# GALNT7, Polypeptide N-acetylgalactosaminyltransferase in Gallus gallus

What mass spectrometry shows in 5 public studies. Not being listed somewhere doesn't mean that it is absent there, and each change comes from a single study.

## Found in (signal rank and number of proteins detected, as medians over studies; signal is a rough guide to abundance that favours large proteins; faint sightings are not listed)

• bursa of Fabricius (Gallus gallus with Reticuloendotheliosis virus); rank 1100 of 5600 (1 study)
• blood plasma; rank 440 of 660 (1 study)
• DT40 cells; rank 3400 of 6100 (1 study)
• liver; rank 3700 of 5300 (1 study)

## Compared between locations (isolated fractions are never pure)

• migrasomes (collagen) vs cell body [Gallus gallus embryo cells]: 2.8× higher (n=3)
• migrasomes (trypsin) vs cell body [Gallus gallus embryo cells]: 2.6× higher (n=2)